Proteins of a mitochondria-enriched digitonin fraction from procyclic Trypanosoma brucei (1 to 378 of 3026)

Procyclic (insect-stage) Trypanosoma brucei cells carrying a tetracycline-inducible RNAi construct against TbPam16 were grown with light or heavy arginine and lysine. Uninduced cells and cells induced for four days were mixed in equal amounts before mitochondria-enriched pellets were prepared by digitonin extraction. In trypanosomes, TbPam16 and its partner TbPam18 are inner-membrane proteins that no longer serve in protein import. Instead, they help control replication of maxicircles, the larger DNA circles of the kinetoplast (mitochondrial) genome.

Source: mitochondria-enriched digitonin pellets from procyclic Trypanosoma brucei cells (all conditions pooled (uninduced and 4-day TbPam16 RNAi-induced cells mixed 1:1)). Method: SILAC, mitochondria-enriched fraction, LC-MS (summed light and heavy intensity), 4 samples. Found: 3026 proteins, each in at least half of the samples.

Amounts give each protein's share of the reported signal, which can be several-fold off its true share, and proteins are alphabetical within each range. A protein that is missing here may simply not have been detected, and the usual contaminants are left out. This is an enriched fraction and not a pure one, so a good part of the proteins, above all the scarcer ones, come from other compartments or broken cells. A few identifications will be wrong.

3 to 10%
Id,Description
Tb927.1.2330,beta tubulin

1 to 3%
Gene or accession,Name
Tb927.1.2340,alpha tubulin
Tb927.10.2110,elongation factor 1-alpha (TEF1)
Tb927.10.3210,"delta-1-pyrroline-5-carboxylate dehydrogenase, putative"
Tb927.10.6510,"chaperonin HSP60, mitochondrial precursor (HSP60)"
Tb927.11.6280,pyruvate phosphate dikinase (PPDK)
Tb927.3.1380,"ATP synthase beta chain, mitochondrial precursor,ATP synthase F1, beta subunit"
Tb927.6.3800,"heat shock 70 kDa protein, mitochondrial precursor, putative"
Tb927.9.12630,"glycerol kinase, glycosomal (glk1)"
Tb927.9.5900,glutamate dehydrogenase (GDH)

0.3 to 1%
Id,Name
Tb927.10.10590,"histone H2B, putative"
Tb927.10.10960,"heat shock protein, putative"
Tb927.10.12700,"pyruvate dehydrogenase E1 alpha subunit, putative"
Tb927.10.14000,aconitase (ACO)
Tb927.10.14840,mitochondrial carrier protein (MCP5a)
Tb927.10.15410,glycosomal malate dehydrogenase (gMDH)
Tb927.10.2560,mitochondrial malate dehydrogenase (mMDH)
Tb927.10.4570,elongation factor 2
Tb927.10.5620,"fructose-bisphosphate aldolase, glycosomal (ALD)"
Tb927.10.7410,succinyl-CoA ligase
Tb927.10.8940,"hypothetical protein, conserved"
Tb927.11.11330,heat shock protein 70
Tb927.11.11680,"2-oxoglutarate dehydrogenase E2 component, putative"
Tb927.11.13050,calmodulin
Tb927.11.1450,"2-oxoglutarate dehydrogenase E1 component, putative"
Tb927.11.16730,dihydrolipoyl dehydrogenase (GCVL-2)
Tb927.11.17000,"leucine-rich repeat protein (LRRP), putative"
Tb927.11.2610,"hypothetical protein, conserved"
Tb927.11.2650,"heat shock protein 84, putative"
Tb927.11.5520,triosephosphate isomerase (TIM)
Tb927.11.7510,"glucose-regulated protein 78, putative,luminal binding protein 1 (BiP), putative"
Tb927.11.9980,"2-oxoglutarate dehydrogenase E1 component, putative"
Tb927.2.2520,voltage-dependent anion-selective channel
Tb927.2.4210,glycosomal phosphoenolpyruvate carboxykinase (PEPCK)
Tb927.3.1790,"pyruvate dehydrogenase E1 beta subunit, putative"
Tb927.3.3270,ATP-dependent phosphofructokinase (TbPFK)
Tb927.3.4330,"73 kDa paraflagellar rod protein,PFR1 (PFR1)"
Tb927.3.5050,60S ribosomal protein L4
Tb927.4.1300,"amidinotransferase, putative"
Tb927.4.1800,"ribosomal protein L3, mitochondrial, putative"
Tb927.5.1060,"mitochondrial processing peptidase, beta subunit, putative,metallo-peptidase, Clan ME, Family M16"
Tb927.5.4260,"histone H4, putative"
Tb927.6.2790,"L-threonine 3-dehydrogenase, putative"
Tb927.6.4300,"glyceraldehyde 3-phosphate dehydrogenase, glycosomal (GAPDH)"
Tb927.7.1340,"10 kDa heat shock protein, putative (HSP10)"
Tb927.7.2940,"histone H2A, putative"
Tb927.7.3550,"hypothetical protein, conserved"
Tb927.7.7430,"ATP synthase alpha chain, mitochondrial precursor,ATP synthase F1, alpha subunit"
Tb927.8.1990,peroxidoxin (TRYP2)
Tb927.8.2540,"3-ketoacyl-CoA thiolase, putative"
Tb927.8.3530,glycerol-3-phosphate dehydrogenase
Tb927.8.5010,"69 kDa paraflagellar rod protein,PFR2 (PFR2)"
Tb927.8.6060,"2-amino-3-ketobutyrate coenzyme A ligase, putative,glycine acetyltransferase, putative"
Tb927.8.6110,"hypothetical protein, conserved"
Tb927.8.7980,vacuolar-type proton translocating pyrophosphatase 1 (TVP1)
Tb927.9.10770,
Tb927.9.13920,kinetoplastid membrane protein KMP-11 (KMP-11)

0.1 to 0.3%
Gene or accession,Protein name
ENCR,Putative enoyl-CoA reductase
FAZ1,Flagellar attachment zone protein 1
Tb11.0880,"ribosomal protein L21E (60S), putative"
Tb11.1380,Uncharacterized protein
TB927.1.120,"retrotransposon hot spot protein 4 (RHS4), putative"
Tb927.1.2550,"histone H3, putative"
Tb927.1.4100,cytochrome oxidase subunit IV (COXIV)
TB927.1.4310,Flagellar attachment zone protein 1 conserved domain-containing protein
Tb927.10.1060,"T-complex protein 1, delta subunit, putative (TCP-1-delta)"
Tb927.10.1100,"60S ribosomal protein L9, putative"
Tb927.10.11300,"paraflagellar rod component, putative (PFC16)"
Tb927.10.11390,"60S ribosomal protein L6, putative"
Tb927.10.12330,"zinc finger protein family member, putative (ZC3H34)"
Tb927.10.12500,"P-type H -ATPase, putative"
Tb927.10.12840,mitochondrial carrier protein (MCP12)
Tb927.10.13360,"elongation factor Tu, putative"
Tb927.10.14550,"ATP-dependent DEAD/H RNA helicase, putative"
Tb927.10.14710,"40S ribosomal protein S2, putative (RPS2)"
Tb927.10.15760,"hypothetical protein, conserved"
Tb927.10.16120,"inosine-5-monophosphate dehydrogenase,IMP dehydrogenase"
Tb927.10.180,"ATP synthase F1 subunit gamma protein, putative"
Tb927.10.2530,"adenylate kinase, putative"
Tb927.10.3260,"Long-chain-fatty-acid--CoA ligase 5 (EC 6.2.1.3) (Long-chain acyl-CoA synthetase 5) (LACS 5), putative"
Tb927.10.3990,
Tb927.10.4310,"prohibitin 2, putative (PHB2)"
Tb927.10.520,"hypothetical protein, conserved"
Tb927.10.5340,"40S ribosomal protein S18, putative (RPS18)"
Tb927.10.7340,"40S ribosomal protein S24E, putative"
Tb927.10.7570,"dihydrolipoamide acetyltransferase E2 subunit, putative"
Tb927.10.8030,"hypothetical protein, conserved"
Tb927.10.8230,"protein disulfide isomerase,bloodstream- specific protein 2 precursor"
Tb927.10.8430,"40S ribosomal protein S12, putative"
Tb927.10.9570,"paraflagellar rod component, putative (PFC14)"
Tb927.11.1020,"ribokinase, putative"
Tb927.11.10760,"kinesin-like protein, putative"
Tb927.11.10910,"40S ribosomal protein SA, putative"
Tb927.11.11370,receptor for activated C kinase 1 (RACK1)
Tb927.11.11460,"hypothetical protein, conserved"
Tb927.11.11520,glycosomal membrane protein (PEX11)
Tb927.11.11830,"40S ribosomal protein S17, putative"
Tb927.11.13180,hypothetical protein conserved
Tb927.11.13190,"elongation factor 1 gamma, putative"
Tb927.11.13280,mitochondrial RNA binding protein 2 (GBP25)
Tb927.11.13500,
Tb927.11.14020,RNA-binding protein (NRBD2)
Tb927.11.14130,"ribosomal protein L18, putative"
Tb927.11.1430,"hypothetical protein, conserved"
Tb927.11.14780,"phosphomannose isomerase, putative"
Tb927.11.16130,nucleoside diphosphate kinase (NDPK)
Tb927.11.16480,"enoyl-CoA hydratase/isomerase family protein, putative"
Tb927.11.16760,"T-complex protein 1, alpha subunit, putative (TCP-1-alpha)"
Tb927.11.1900,"T-complex protein 1, beta subunit, putative"
Tb927.11.1980,"zinc finger protein family member, putative (ZC3H41)"
Tb927.11.2060,"60S acidic ribosomal subunit protein, putative"
Tb927.11.2410,"hypothetical protein, conserved"
Tb927.11.2690,"succinyl-coA:3-ketoacid-coenzyme A transferase, mitochondrial precursor, putative"
Tb927.11.3240,"T-complex protein 1, zeta subunit, putative (TCP-1-zeta)"
Tb927.11.3250,"dynein heavy chain, putative"
Tb927.11.3600,"40S ribosomal protein S4, putative"
Tb927.11.3980,"mitochondrial processing peptidase alpha subunit, putative,metallo-peptidase, Clan ME, Family M16"
Tb927.11.5450,malic enzyme
Tb927.11.6200,"60S ribosomal protein L28, putative"
Tb927.11.6210,sterol 14-alpha-demethylase (CYP51)
Tb927.11.7380,"glycerol-3-phosphate dehydrogenase (FAD-dependent), mitochondrial"
Tb927.11.900,"isocitrate dehydrogenase, putative (IDH)"
Tb927.11.9710,"60S ribosomal protein L10a, putative (RPL10A)"
Tb927.11.9860,"hypothetical protein, conserved"
Tb927.2.1680,"cyclophilin-type peptidyl-prolyl cis-trans isomerase, putative"
Tb927.2.3030,"ATP-dependent Clp protease subunit, heat shock protein 78 (HSP78), putative"
Tb927.2.4230,"NUP-1 protein, putative"
Tb927.2.4590,"branched-chain amino acid aminotransferase, putative"
Tb927.3.1120,"GTP-binding nuclear protein rtb2, putative (rtb2)"
Tb927.3.1370,"40S ribosomal protein S25, putative"
Tb927.3.2230,"succinyl-CoA synthetase alpha subunit, putative"
Tb927.3.3320,"60S ribosomal protein L13, putative"
Tb927.3.3580,"lipophosphoglycan biosynthetic protein, putative (LPG3)"
Tb927.3.3780,tryparedoxin
Tb927.3.3900,"carnitine O-palmitoyltransferase II, putative (CPT II)"
Tb927.3.930,"dynein heavy chain, putative"
Tb927.4.1860,"ribosomal protein S19, putative"
Tb927.4.2080,C2 domain containing protein (CC2D)
Tb927.4.3590,"translation elongation factor 1-beta, putative"
Tb927.4.3950,"cytoskeleton-associated protein CAP5.5, putative,cysteine peptidase, Clan CA, family C2, putative (CAP5.5)"
Tb927.5.1110,"60S ribosomal protein L2, putative,60S ribosomal protein L8, putative"
Tb927.5.1210,"short-chain dehydrogenase, putative"
Tb927.5.1610,"60S ribosomal protein L13a, putative"
Tb927.5.1710,"ribonucleoprotein p18, mitochondrial precursor, putative"
Tb927.5.1810,lysosomal/endosomal membrane protein p67 (p67)
Tb927.5.2080,"guanosine monophosphate reductase, putative"
Tb927.5.2930,"hypothetical protein, conserved"
Tb927.5.3400,"calcium-translocating P-type ATPase,calcium pump"
Tb927.5.3800,"glutamine hydrolysing (not ammonia-dependent) carbomoyl phosphate synthase, putative"
Tb927.5.3810,"orotidine-5-phosphate decarboxylase/orotate phosphoribosyltransferase, putative,OMPDCase-OPRTase, putative"
Tb927.6.1520,"aquaporin 3, putative (AQP1)"
Tb927.6.2170,"co-chaperone GrpE, putative"
Tb927.6.2420,p22 protein precursor
Tb927.6.4990,"ATP synthase, epsilon chain, putative"
Tb927.6.720,"40S ribosomal protein L14, putative"
Tb927.7.1730,"60S ribosomal protein L7, putative"
Tb927.7.210,proline dehydrogenase
Tb927.7.2640,"hypothetical protein, conserved"
Tb927.7.2700,"NADH-cytochrome b5 reductase, putative (B5R)"
Tb927.7.3330,"hypothetical protein, conserved"
Tb927.7.5940,Protein Associated with Differentiation (TbPAD2)
Tb927.7.710,"heat shock 70 kDa protein, putative (HSP70)"
Tb927.8.1110,"40S ribosomal protein S9, putative"
Tb927.8.1340,"60S ribosomal protein L7a, putative"
Tb927.8.1550,"paraflagellar rod component, putative (PFC3)"
Tb927.8.1870,Golgi/lysosome glycoprotein 1 (tGLP1)
Tb927.8.2030,"hypothetical protein, conserved"
Tb927.8.2160,"multidrug resistance protein A,p-glycoprotein (PGPA)"
Tb927.8.2630,"kinesin, putative"
Tb927.8.3060,"cytosolic leucyl aminopeptidase, putative,metallo-peptidase, Clan MF, Family M17"
Tb927.8.3150,"T-complex protein 1, gamma subunit, putative (TCP-1-gamma)"
Tb927.8.4810,prohibitin 1 (PHB1)
Tb927.8.6240,STOP axonemal protein
Tb927.8.6580,"succinate dehydrogenase flavoprotein, putative"
Tb927.8.6660,"paraflagellar rod component, putative (PFC1)"
Tb927.8.7410,"calreticulin, putative"
Tb927.8.7530,"3,2-trans-enoyl-CoA isomerase, mitochondrial precursor, putative"
Tb927.9.10310,mitochondrial carrier protein (MCP11)
Tb927.9.11270,"T-complex protein 1, eta subunit, putative,t- complex protein 1 (eta subunit), putative (TCP-1-eta)"
Tb927.9.11410,unspecified product
Tb927.9.11540,"hypothetical protein, conserved"
Tb927.9.12510,"ATP-dependent DEAD/H RNA helicase, putative (DED1)"
Tb927.9.15210,"ribosomal protein L36, putative"
Tb927.9.15460,"calcium motive p-type ATPase, putative"
Tb927.9.2470,nucleolar protein (NOP86)
Tb927.9.2900,"hypothetical protein, conserved"
Tb927.9.3990,"ribosomal protein S7, putative"
Tb927.9.4190,fatty acyl CoA syntetase 1 (ACS1)
Tb927.9.5690,"60S acidic ribosomal protein, putative"
Tb927.9.5840,unspecified product (TRYP1)
Tb927.9.6070,"40S ribosomal protein S3, putative (RPS3)"
Tb927.9.8420,"60S ribosomal protein L10, putative,QM-like protein"
Tb927.9.8720,"fructose-1,6-bisphosphatase (FBPase)"
Tb927.9.9660,"hypothetical protein, conserved"

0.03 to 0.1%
Id,Description
ELO1,Fatty acid elongase 1
ELO2,Fatty acid elongase 2
HslU1,ATP-dependent protease ATPase subunit HslU1
Tb10.v4.0052,"microtubule-associated protein 2,chrX additional, unordered contigs"
Tb11.0400,"P27 protein, putative (P27)"
Tb11.0845,"dynein light chain LC8, putative (DYNLL1)"
Tb11.1220,IQ calmodulin-binding protein
TB927.1.2230,"calpain-like protein fragment, putative"
TB927.1.2670,flagellar protein PF16
TB927.1.3310,Uncharacterized protein
TB927.1.3950,alanine aminotransferase (ALAT)
Tb927.10.10140,"paraflagellar rod component, putative (PFC19)"
Tb927.10.10850,argonaute-like protein (AGO1)
Tb927.10.11220,procyclic form surface phosphoprotein (PSSA-2)
Tb927.10.11930,beta-D-hydroxybutyrate dehydrogenase
Tb927.10.12240,"short-chain dehydrogenase, putative"
Tb927.10.12710,"heat shock protein 110, putative"
Tb927.10.12890,"bifunctional aminoacyl-tRNA synthetase, putative"
Tb927.10.13630,"glucosidase, putative"
Tb927.10.1390,"hypoxanthine-guanine phosphoribosyltransferase, putative"
Tb927.10.1400,hypoxanthine-guanine phosphoribosyltransferase (HGPRT)
Tb927.10.14150,"hypothetical protein, conserved"
Tb927.10.14500,"hypothetical protein, conserved"
Tb927.10.14630,"fibrillarin, putative"
Tb927.10.1510,
Tb927.10.2890,enolase
Tb927.10.4120,60S ribosomal protein L30 (RPL30)
Tb927.10.470,"choline dehydrogenase, putative"
Tb927.10.5010,"Mitochondrial elongation factor G, putative"
Tb927.10.5370,"40S ribosomal protein S10, putative"
Tb927.10.540,"ATP-dependent DEAD/H RNA helicase, putative,DEAD box RNA helicase, putative"
Tb927.10.6050,clathrin heavy chain (CHC)
Tb927.10.6060,"universal minicircle sequence binding protein (UMSBP), putative,DNA-binding protein HEXBP, putative,zinc finger protein"
Tb927.10.6070,"universal minicircle sequence binding protein (UMSBP), putative,predicted zinc finger protein"
Tb927.10.6950,"sterol 24-c-methyltransferase, putative"
Tb927.10.7230,"hypothetical protein, conserved"
Tb927.10.7500,fibrillarin (NOP1)
Tb927.10.7700,"ABC transporter, putative"
Tb927.10.8190,"T-complex protein 1, theta subunit, putative,CCT-theta, putative (TCP-1-theta)"
Tb927.10.8980,"hypothetical protein, conserved"
Tb927.10.9080,"pteridine transporter, putative"
Tb927.10.9440,NADH dehydrogenase (54 NDH2)
Tb927.10.9830,"hypothetical protein, conserved"
Tb927.11.10240,"hslVU complex proteolytic subunit, putative,hslVU complex proteolytic subunit, threonine peptidase, Clan T(1), family T1B"
Tb927.11.11010,"hypothetical protein, conserved"
Tb927.11.11620,"hypothetical protein, conserved"
Tb927.11.11690,"vacuolar ATP synthase subunit b, putative,v- ATPase B subunit,vacuolar proton pump B subunit"
Tb927.11.12230,"heat shock protein HslVU, ATPase subunit HslU, putative,ATP-dependent hsl protease ATP-binding subunit hslU, putative"
Tb927.11.1270,"hypothetical protein, conserved"
Tb927.11.14090,"hypothetical protein, conserved"
Tb927.11.14250,"T-complex protein 1, epsilon subunit, putative (TCP-1-epsilon)"
Tb927.11.14730,"metalloprotease, putative,cell division protein FtsH homologue, putative"
Tb927.11.14980,"hypothetical protein, conserved"
Tb927.11.15040,"chaperonin HSP60, mitochondrial precursor, putative,heat shock protein 60 (Cpn60)"
Tb927.11.16200,"microtubule-associated protein,corset-associated protein 17 (CAP17)"
Tb927.11.1670,cysteine desulfurase
Tb927.11.1710,"mitochondrial RNA binding protein 1,gBP21, MRP1 (GBP21)"
Tb927.11.190,"elongation factor, putative"
Tb927.11.2470,"aminopeptidase, putative,metallo-peptidase, Clan MF, Family M17"
Tb927.11.3270,"squalene monooxygenase, putative"
Tb927.11.3490,"hypothetical protein, conserved"
Tb927.11.4300,"60S ribosomal protein L18, putative (RPL18)"
Tb927.11.4320,"hypothetical protein, conserved"
Tb927.11.4450,ALBA-Domain Protein (ALBA2)
Tb927.11.4820,"60S ribosomal protein L17, putative"
Tb927.11.5050,"fumarate hydratase, class I (FHm)"
Tb927.11.5090,"aspartate aminotransferase, mitochondrial"
Tb927.11.5290,mitochondrial carrier protein (MCP9)
Tb927.11.550,hypothetical protein SCD6.10
Tb927.11.5600,"hypothetical protein, conserved"
Tb927.11.6140,"40S ribosomal protein S15A, putative"
Tb927.11.6250,"hypothetical protein, conserved"
Tb927.11.6300,"40S ribosomal protein S5, putative"
Tb927.11.6460,"hypothetical protein, conserved"
Tb927.11.7290,"pantothenate kinase subunit, putative"
Tb927.11.740,"eukaryotic translation initiation factor 5a, putative (eIF-5A)"
Tb927.11.7560,predicted WD40 repeat protein
Tb927.11.7780,"hypothetical protein, conserved"
Tb927.11.8200,"ribosomal protein S26, putative"
Tb927.11.8870,"mitochondrial DEAD box protein,KREH1 (KREH1)"
Tb927.11.9590,"S-adenosylhomocysteine hydrolase, putative"
Tb927.11.9720,"40S ribosomal protein S27, putative"
Tb927.11.9730,"60S ribosomal protein L34, putative"
Tb927.2.3610,"hypothetical protein, conserved"
Tb927.2.3800,"guide RNA associated protein, GAP1,MRB1-associated protein"
Tb927.2.4710,"RNA-binding protein, putative (TRRM1)"
Tb927.2.5910,"40S ribosomal protein S13, putative"
Tb927.3.1690,"hypothetical protein, conserved"
Tb927.3.2180,"hypothetical protein, conserved"
Tb927.3.2600,"ATP-dependent DEAD/H RNA helicase, putative"
Tb927.3.2880,"hypothetical protein, conserved"
Tb927.3.3130,"hypothetical protein, conserved"
Tb927.3.3330,"heat shock protein 20, putative"
Tb927.3.3750,"paraflagellar rod component, putative (PFC7)"
Tb927.3.3790,"hypothetical protein, conserved"
Tb927.3.5090,"tryparedoxin, putative"
Tb927.3.860,"acyl carrier protein,acyl carrier protein, mitochondrial precursor, putative (ACP)"
Tb927.4.1080,"V-type ATPase, A subunit, putative"
Tb927.4.1540,"hypothetical protein, conserved"
Tb927.4.2180,"60S ribosomal protein L35a, putative"
Tb927.4.2450,"thioredoxin, putative"
Tb927.4.2740,"hypothetical protein, conserved"
Tb927.4.3450,"hypothetical protein, conserved"
Tb927.4.4490,"multidrug resistance protein E,p-glycoprotein (MRPE)"
Tb927.4.590,"hypothetical protein, conserved"
Tb927.4.600,"hypothetical protein, conserved"
Tb927.5.1090,"threonyl-tRNA synthetase, putative"
Tb927.5.2780,mitochondrial DNA polymerase beta
Tb927.5.295b,retrotransposon hotspot (RHS) protein 1
Tb927.5.3350,"iron superoxide dismutase, putative"
Tb927.5.4330,"dihydrolipoamide branched chain transacylase, putative"
Tb927.5.440,"trans-sialidase, putative"
Tb927.5.4420,"nucleolar RNA helicase II, putative,nucleolar RNA helicase Gu, putative"
Tb927.5.520,"stomatin-like protein, putative"
Tb927.5.930,NADH-dependent fumarate reductase (FRDg)
Tb927.6.1500,alkyl-dihydroxyacetone phosphate synthase (DHAP)
Tb927.6.2230,RGG protein
Tb927.6.4090,"chaperonin HSP60, mitochondrial precursor, putative (HSP60)"
Tb927.6.4140,"paraflagellar rod component, putative (PFC4)"
Tb927.6.4210,"aldehyde dehydrogenase, putative (ALDH)"
Tb927.6.4540,"3-hydroxy-3-methylglutaryl-CoA reductase, putative"
Tb927.6.4980,40S ribosomal protein S14 (RPS14)
Tb927.6.5070,"hypothetical protein, conserved"
Tb927.6.5130,"60S acidic ribosomal protein P2, putative"
Tb927.7.1050,"40S ribosomal protein S16, putative"
Tb927.7.1300,"protein disulfide isomerase, putative"
Tb927.7.1910,"pyridoxal phosphate containing glycine decarboxylase, putative (GCVP)"
Tb927.7.2340,"40S ribosomal protein S15, putative"
Tb927.7.2570,"guide RNA associated protein, GAP2"
Tb927.7.3440,I/6 autoantigen
Tb927.7.3500,"glutathione-S-transferase/glutaredoxin, putative"
Tb927.7.3940,"mitochondrial carrier protein,adenine nucleotide mitochondrial translocator, putative (MCP16)"
Tb927.7.4570,inosine-guanine nucleoside hydrolase (IG-NH)
Tb927.7.4770,"cyclophilin-type peptidyl-prolyl cis-trans isomerase, putative (PPIase)"
Tb927.7.5020,"60S ribosomal protein L19, putative"
Tb927.7.5180,"60S ribosomal protein L23a, putative"
Tb927.7.6090,"hypothetical protein, conserved"
Tb927.7.7460,"hypothetical protein, conserved"
Tb927.7.840,"hypothetical protein, conserved"
Tb927.8.1630,"MSP-B, putative"
Tb927.8.1860,"pitrilysin-like metalloprotease,metallo-peptidase, Clan ME, Family M16C"
Tb927.8.1890,"cytochrome c1, heme protein, mitochondrial precursor"
Tb927.8.2740,mitochondrial RNA binding protein (TbRBP38)
Tb927.8.3250,"dynein heavy chain, putative"
Tb927.8.3750,"nucleolar protein, putative"
Tb927.8.4780,"hypothetical protein, conserved"
Tb927.8.5120,cytochrome c
Tb927.8.5460,"flagellar calcium-binding protein,44 kDa calflagin,44 kDa calcimedin (Tb-44)"
Tb927.8.6030,"60S ribosomal protein L12, putative"
Tb927.8.6160,"40S ribosomal protein S8, putative"
Tb927.8.6170,"transketolase, putative (TK)"
Tb927.8.6390,"lysophospholipase, putative,alpha/beta hydrolase, putative (TbLysoPLA)"
Tb927.8.650,"cation-transporting ATPase, putative"
Tb927.8.6640,"hypothetical protein, conserved"
Tb927.8.890,"small GTP-binding protein Rab1, putative"
Tb927.9.10400,"hypothetical protein, conserved"
Tb927.9.11220,"hypothetical protein, conserved"
Tb927.9.11490,"60S ribosomal protein L27a,60S ribosomal protein L28,60S ribosomal protein L29 (RPL27A)"
Tb927.9.12240,unspecified product
Tb927.9.12730,"chaperone protein DNAj, putative"
Tb927.9.1380,"hypothetical protein, conserved"
Tb927.9.13990,"RNA-binding protein, putative (DRBD2)"
Tb927.9.14160,"rieske iron-sulfur protein, mitochondrial precursor (RISP)"
Tb927.9.14370,"60S ribosomal protein L26, putative"
Tb927.9.15150,unspecified product
Tb927.9.15360,"40S ribosomal protein S6, putative"
Tb927.9.15420,unspecified product
Tb927.9.3170,cytochrome oxidase subunit V (COXV)
Tb927.9.4310,"tricarboxylate carrier, putative"
Tb927.9.4520,"mitochondrial processing peptide beta subunit, putative,metallo-peptidase, Clan ME, Family M16"
Tb927.9.4680,"ATP-dependent DEAD box helicase, putative"
Tb927.9.5040,cAMP-specific phosphodiesterase (PDEB1)
Tb927.9.5150,"ribosomal protein S6, putative,NHP2/RS6-like protein (NHP2)"
Tb927.9.5320,"nucleolar RNA binding protein, putative"
Tb927.9.6170,arginine kinase (AK)
Tb927.9.6310,"ABC transporter, putative"
Tb927.9.6920,"hypothetical protein, conserved"
Tb927.9.7470,purine nucleoside transporter (NT10)
Tb927.9.7620,"60S ribosomal protein L11, putative"
Tb927.9.8410,"chaperone protein DNAj, putative"
Tb927.9.8740,RNA-binding protein (DRBD3)
Tb927.9.8950,"CAAX prenyl protease 1, putative,metallo- peptidase, Clan M- Family M48"
Tb927.9.9290,Polyadenylate-binding protein 1 (Poly(A)-binding protein 1) (PABP 1) (PABP1)
Tb927.9.9840,"lipoic acid containing carrier protein, putative (GCVH)"

Digitonin pellets are crude, so cytoskeletal and flagellar proteins (tubulins, paraflagellar rod proteins PFR1 and PFR2), glycosomal glycolytic enzymes and histones sit near the top alongside mitochondrial proteins. The mitochondrial part shows the procyclic metabolic profile: matrix chaperones HSP70 and HSP60, ATP synthase alpha and beta subunits, glutamate dehydrogenase, and 2-oxoglutarate dehydrogenase subunits. It also includes enzymes of proline catabolism (delta-1-pyrroline-5-carboxylate dehydrogenase) and threonine catabolism (L-threonine 3-dehydrogenase, 2-amino-3-ketobutyrate CoA ligase). Values are each protein's share of the summed light and heavy intensity of the pooled sample, not absolute amounts.